# PE 37:0

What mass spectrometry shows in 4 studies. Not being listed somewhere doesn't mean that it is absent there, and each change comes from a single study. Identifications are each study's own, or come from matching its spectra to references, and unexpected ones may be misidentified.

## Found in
Huh7 cells (Homo sapiens) [1 study]
testis (Mus musculus) [1 study]
sciatic nerve (Mus musculus) [1 study]

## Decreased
intracellular metabolites of Sinorhizobium meliloti Rm2011 cells grown in M9 minimal medium with sucrose; pSymB deletion vs wild type: 1.5x (n=5)